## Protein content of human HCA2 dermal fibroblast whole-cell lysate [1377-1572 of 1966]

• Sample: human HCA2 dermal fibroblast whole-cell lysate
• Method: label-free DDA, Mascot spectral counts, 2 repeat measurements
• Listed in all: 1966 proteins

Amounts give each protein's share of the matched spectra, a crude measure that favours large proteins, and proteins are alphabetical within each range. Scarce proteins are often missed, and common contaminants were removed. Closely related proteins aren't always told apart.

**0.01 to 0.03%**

| gene | protein |
| --- | --- |
| AAMDC | Mth938 domain-containing protein |
| ABHD14B | Putative protein-lysine deacylase ABHD14B |
| AKR1C3 | Aldo-keto reductase family 1 member C3 |
| ALDH1L2 | Mitochondrial 10-formyltetrahydrofolate dehydrogenase |
| ANP32E | Acidic leucine-rich nuclear phosphoprotein 32 family member E |
| AP2A2 | AP-2 complex subunit alpha-2 |
| APOL2 | Apolipoprotein L2 |
| ARGLU1 | Arginine and glutamate-rich protein 1 |
| ARHGEF2 | Rho guanine nucleotide exchange factor 2 |
| ARHGEF7 | Rho guanine nucleotide exchange factor 7 |
| ARL8B | ADP-ribosylation factor-like protein 8B |
| ASL | Argininosuccinate lyase |
| ATP6V1H | V-type proton ATPase subunit H |
| BCAT2 | Branched-chain-amino-acid aminotransferase, mitochondrial |
| BORCS6 | BLOC-1-related complex subunit 6 |
| C20orf27 | UPF0687 protein C20orf27 |
| CARHSP1 | Calcium-regulated heat-stable protein 1 |
| CCDC50 | Coiled-coil domain-containing protein 50 |
| CCDC58 | Coiled-coil domain-containing protein 58 |
| CDK5 | Cyclin-dependent kinase 5 |
| CDKN2C | Cyclin-dependent kinase 4 inhibitor C |
| CEBPB | CCAAT/enhancer-binding protein beta |
| CHMP1A | Charged multivesicular body protein 1a |
| CIAPIN1 | Anamorsin |
| CNBP | CCHC-type zinc finger nucleic acid binding protein |
| COL1A1 | Collagen alpha-1(I) chain |
| COPS3 | COP9 signalosome complex subunit 3 |
| COPZ1 | Coatomer subunit zeta-1 |
| CPSF7 | Cleavage and polyadenylation specificity factor subunit 7 |
| CRIP2 | Cysteine-rich protein 2 |
| CTBP1 | C-terminal-binding protein 1 |
| CTSK | Cathepsin K |
| DCTD | Deoxycytidylate deaminase |
| DDX23 | Probable ATP-dependent RNA helicase DDX23 |
| DFFA | DNA fragmentation factor subunit alpha |
| DGLUCY | D-glutamate cyclase, mitochondrial |
| DKK1 | Dickkopf-related protein 1 |
| DOHH | Deoxyhypusine hydroxylase |
| DPP7 | Dipeptidyl peptidase 2 |
| ECM1 | Extracellular matrix protein 1 |
| EDF1 | Endothelial differentiation-related factor 1 |
| EGFR | Epidermal growth factor receptor |
| EIF5B | Eukaryotic translation initiation factor 5B |
| ENAH | Protein enabled homolog |
| FAH | Fumarylacetoacetase |
| FAHD1 | Oxaloacetate tautomerase FAHD1, mitochondrial |
| FOXK1 | Forkhead box protein K1 |
| G3BP2 | Ras GTPase-activating protein-binding protein 2 |
| GAA | Lysosomal alpha-glucosidase |
| GALM | Galactose mutarotase |
| GAR1 | H/ACA ribonucleoprotein complex subunit 1 |
| GCC2 | GRIP and coiled-coil domain-containing protein 2 |
| GET3 | ATPase GET3 |
| GLS | Glutaminase kidney isoform, mitochondrial |
| GLUL | Glutamine synthetase |
| GNAI3 | Guanine nucleotide-binding protein G(i) subunit alpha-3 |
| GOLGA2 | Golgin subfamily A member 2 |
| GSK3B | Glycogen synthase kinase-3 beta |
| GTF2F2 | General transcription factor IIF subunit 2 |
| H1-0 | Histone H1.0 |
| HABP4 | Intracellular hyaluronan-binding protein 4 |
| HEXA | Beta-hexosaminidase subunit alpha |
| HIKESHI | Protein Hikeshi |
| HNRNPUL1 | Heterogeneous nuclear ribonucleoprotein U-like protein 1 |
| HSBP1 | Heat shock factor-binding protein 1 |
| HTRA2/HTRA3 | Serine protease HTRA2, mitochondrial |
| HYPK | Huntingtin-interacting protein K |
| IFIT1 | Antiviral innate immune response effector IFIT1 |
| IL1RAP | Interleukin-1 receptor accessory protein |
| ITGA3 | Integrin alpha-3 |
| JPT1 | Jupiter microtubule associated homolog 1 |
| JPT2 | Jupiter microtubule associated homolog 2 |
| KLC4 | Kinesin light chain 4 |
| LACTB2 | Endoribonuclease LACTB2 |
| LAMB2 | Laminin subunit beta-2 |
| LAMP1 | Lysosome-associated membrane glycoprotein 1 |
| LARP7 | La-related protein 7 |
| LHPP | Phospholysine phosphohistidine inorganic pyrophosphate phosphatase |
| LSM14B | Protein LSM14 homolog B |
| LSM4 | U6 snRNA-associated Sm-like protein LSm4 |
| MARS1 | Methionine--tRNA ligase, cytoplasmic |
| MASP1 | Mannan-binding lectin serine protease 1 |
| MECP2 | Methyl-CpG-binding protein 2 |
| METAP2 | Methionine aminopeptidase 2 |
| Mgu | Uroporphyrinogen-III synthase |
| MOB4 | MOB-like protein phocein |
| MRPL41 | Large ribosomal subunit protein mL41 |
| MRPL50 | Large ribosomal subunit protein mL50 |
| MRPS22 | Small ribosomal subunit protein mS22 |
| MYL6B | Myosin light chain 6B |
| MYL9 | Myosin regulatory light polypeptide 9 |
| MYO1E/MYO1F | Unconventional myosin-Ie |
| NASP | Nuclear autoantigenic sperm protein |
| NDUFA8 | NADH dehydrogenase [ubiquinone] 1 alpha subcomplex subunit 8 |
| NDUFV1 | NADH dehydrogenase [ubiquinone] flavoprotein 1, mitochondrial |
| NECAP2 | Adaptin ear-binding coat-associated protein 2 |
| NENF | Neudesin |
| NES | Nestin |
| NFS1 | Cysteine desulfurase |
| NHERF1 | Na(+)/H(+) exchange regulatory cofactor NHE-RF1 |
| NID2 | Nidogen-2 |
| NLN | Neurolysin, mitochondrial |
| NUBP2 | Cytosolic Fe-S cluster assembly factor NUBP2 |
| NUDCD2 | NudC domain-containing protein 2 |
| NUFIP2 | FMR1-interacting protein NUFIP2 |
| NUP93 | Nuclear pore complex protein Nup93 |
| OPA1 | Dynamin-like GTPase OPA1, mitochondrial |
| OSBPL8 | Oxysterol-binding protein-related protein 8 |
| PACSIN2 | Protein kinase C and casein kinase substrate in neurons protein 2 |
| PAICS | Bifunctional phosphoribosylaminoimidazole carboxylase/phosphoribosylaminoimidazole succinocarboxamide synthetase |
| PAWR | PRKC apoptosis WT1 regulator protein |
| PCOLCE | Procollagen C-endopeptidase enhancer 1 |
| PCYOX1 | Prenylcysteine oxidase 1 |
| PDLIM7 | PDZ and LIM domain protein 7 |
| PFDN1 | Prefoldin subunit 1 |
| PFDN4 | Prefoldin subunit 4 |
| PGP | Glycerol-3-phosphate phosphatase |
| PHF5A | PHD finger-like domain-containing protein 5A |
| PHLDB1 | Pleckstrin homology-like domain family B member 1 |
| PIP4K2A | Phosphatidylinositol 5-phosphate 4-kinase type-2 alpha |
| PLD3 | 5'-3' exonuclease PLD3 |
| PLEKHA5 | Pleckstrin homology domain-containing family A member 5 |
| PML | Protein PML |
| PMM2 | Phosphomannomutase 2 |
| PPIH | Peptidyl-prolyl cis-trans isomerase H |
| PPIL1 | Peptidyl-prolyl cis-trans isomerase-like 1 |
| PPP1R12C | Protein phosphatase 1 regulatory subunit 12C |
| PPP1R14B | Protein phosphatase 1 regulatory subunit 14B |
| PPP1R21 | Protein phosphatase 1 regulatory subunit 21 |
| PPP5C | Serine/threonine-protein phosphatase 5 |
| PRKG1 | cGMP-dependent protein kinase 1 |
| PRPS1 | Ribose-phosphate pyrophosphokinase 1 |
| PSMB10 | Proteasome subunit beta type-10 |
| PSMB9 | Proteasome subunit beta type-9 |
| PSMD5 | 26S proteasome non-ATPase regulatory subunit 5 |
| PTGES3 | Prostaglandin E synthase 3 |
| PYGL | Glycogen phosphorylase, liver form |
| RBM12 | RNA-binding protein 12 |
| RBM8A | RNA-binding protein 8A |
| RPL11 | Large ribosomal subunit protein uL5 |
| RPL28 | Large ribosomal subunit protein eL28 |
| RRS1 | Ribosome biogenesis regulatory protein homolog |
| RSF1 | Remodeling and spacing factor 1 |
| S100A16 | Protein S100-A16 |
| SART1 | U4/U6.U5 tri-snRNP-associated protein 1 |
| SCOC | Short coiled-coil protein |
| SCPEP1 | Retinoid-inducible serine carboxypeptidase |
| SEC24A | Protein transport protein Sec24A |
| SEC61B | Protein transport protein Sec61 subunit beta |
| SELENOM | Selenoprotein M |
| SEPHS1 | Selenide, water dikinase 1 |
| SERPINB8 | Serpin B8 |
| SERPINE2 | Glia-derived nexin |
| SF3B5 | Splicing factor 3B subunit 5 |
| SH3BGRL | Adapter SH3BGRL |
| SLIT2 | Slit homolog 2 protein |
| SNRPA | U1 small nuclear ribonucleoprotein A |
| SNRPC | U1 small nuclear ribonucleoprotein C |
| SNRPE | Small nuclear ribonucleoprotein E |
| SNX12 | Sorting nexin-12 |
| SPATS2L | SPATS2-like protein |
| SRP9 | Signal recognition particle 9 kDa protein |
| STAM2 | Signal transducing adapter molecule 2 |
| STAMBPL1 | AMSH-like protease |
| STAT2 | Signal transducer and activator of transcription 2 |
| STK10 | Serine/threonine-protein kinase 10 |
| STK24/STK26 | Serine/threonine-protein kinase 24 |
| STK39 | STE20/SPS1-related proline-alanine-rich protein kinase |
| STOM | Stomatin |
| STXBP3 | Syntaxin-binding protein 3 |
| SUPT16H | FACT complex subunit SPT16 |
| TAX1BP3 | Tax1-binding protein 3 |
| TBC1D13 | TBC1 domain family member 13 |
| TBX3 | T-box transcription factor TBX3 |
| TCEAL3 | Transcription elongation factor A protein-like 3 |
| TFAM | Transcription factor A, mitochondrial |
| TIMM13 | Mitochondrial import inner membrane translocase subunit Tim13 |
| TIMP2 | Metalloproteinase inhibitor 2 |
| TIPRL | TIP41-like protein |
| TMED7 | Transmembrane emp24 domain-containing protein 7 |
| TOLLIP | Toll-interacting protein |
| TRA2B | Transformer-2 protein homolog beta |
| TRIP6 | Thyroid receptor-interacting protein 6 |
| TRMT112 | Multifunctional methyltransferase subunit TRM112-like protein |
| TSC22D4 | TSC22 domain family protein 4 |
| TSFM | Elongation factor Ts, mitochondrial |
| TXNDC12 | Thioredoxin domain-containing protein 12 |
| TXNRD2 | Thioredoxin reductase 2, mitochondrial |
| UBFD1 | Ubiquitin domain-containing protein UBFD1 |
| VAPA | Vesicle-associated membrane protein-associated protein A |
| VPS26C | Vacuolar protein sorting-associated protein 26C |
| VPS37C | Vacuolar protein sorting-associated protein 37C |
| WDR61 | WD repeat-containing protein 61 |
| XRN2 | 5'-3' exoribonuclease 2 |
| YTHDF2 | YTH domain-containing family protein 2 |
| ZNF207 | BUB3-interacting and GLEBS motif-containing protein ZNF207 |